At5g46230 – Uncharacterized protein At5g46230 in Arabidopsis thaliana [AT5G46230]

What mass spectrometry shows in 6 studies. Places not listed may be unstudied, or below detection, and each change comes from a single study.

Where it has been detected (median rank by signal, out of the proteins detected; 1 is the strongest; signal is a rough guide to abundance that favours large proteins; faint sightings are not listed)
- seed	#460 of 1000 (1 study)
- dry seed	#1000 of 2800 (1 study)
- embryo	#1100 of 1900 (1 study)
- root	#2900 of 7100 (2 studies, 2100 to 3600)

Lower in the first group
- 24 h white light vs 0 h (etiolated) [whole seedlings of Arabidopsis thaliana Col-0 grown 3 days in the dark]: 2.3x (n=3)
- 72 h white light vs 0 h (etiolated) [whole seedlings of Arabidopsis thaliana Col-0 grown 3 days in the dark]: 3x (n=3)